## Fjoh_4902 (Outer membrane efflux protein) in Flavobacterium johnsoniae

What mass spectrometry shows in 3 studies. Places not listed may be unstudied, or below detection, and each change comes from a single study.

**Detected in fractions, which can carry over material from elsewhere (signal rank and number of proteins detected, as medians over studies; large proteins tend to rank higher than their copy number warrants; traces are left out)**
  cultured cells, outer membrane  rank 72 of 1800 (1 study)
  cultured cells, membranes  rank 330 of 1700 (2 studies, 230 to 440)

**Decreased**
  BamA depletion (aTC removed 6 h) vs BamA induced (with aTC) — membranes of Flavobacterium johnsoniae UW101 bamA depletion strain grown in CYE medium — 3x (n=3)